## GM3 18:1;O2/22:0

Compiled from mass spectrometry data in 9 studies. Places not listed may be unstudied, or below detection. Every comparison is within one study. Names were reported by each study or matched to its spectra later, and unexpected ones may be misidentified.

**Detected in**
- blood plasma (Mus musculus): 3 studies
- blood plasma (Homo sapiens): 2 studies
- blood plasma (Canis lupus familiaris): 1 study
- HT-1080 cells (Homo sapiens): 1 study
- eye (Mus musculus): 1 study
- heart (Mus musculus): 1 study
- heart ventricle (Mus musculus): 1 study

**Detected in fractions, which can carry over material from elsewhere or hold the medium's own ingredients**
- kidney cortex, mitochondria (Rattus norvegicus): 1 study

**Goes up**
- dnPI3K transgene (homozygous) vs non-transgenic, females [atria of approximately 20-week-old female FVB/N mice]: 1.5x (n=10)
- dnPI3K transgene (heterozygous) vs non-transgenic, females [atria of approximately 20-week-old female FVB/N mice]: 1.7x (n=10)
- dnPI3K transgene (homozygous) vs non-transgenic, males [atria of approximately 20-week-old male FVB/N mice]: 1.6x (n=7)
- dnPI3K transgene (heterozygous) vs non-transgenic, males [atria of approximately 20-week-old male FVB/N mice]: 1.7x (n=10)
- dnPI3K transgene (homozygous) vs non-transgenic, females [ventricles of approximately 20-week-old female FVB/N mice]: 1.7x (n=11)
- dnPI3K transgene (homozygous) vs non-transgenic, males [ventricles of approximately 20-week-old male FVB/N mice]: 1.8x (n=7)
- dnPI3K transgene (heterozygous) vs non-transgenic, males [ventricles of approximately 20-week-old male FVB/N mice]: 1.7x (n=10)

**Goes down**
- alkylglycerol diet vs standard chow, in non-transgenic mice [blood plasma of 26-week-old female mice]: 2.9x (n=11)
- streptozotocin-induced diabetes (16 weeks) vs non-diabetic vehicle [blood plasma of adult male FVB/NJ mice]: 2x (n=6)
- caPI3K transgene (homozygous) vs non-transgenic, females [ventricles of approximately 20-week-old female FVB/N mice]: 1.9x (n=12)
- caPI3K transgene (heterozygous) vs non-transgenic, females [ventricles of approximately 20-week-old female FVB/N mice]: 1.7x (n=9)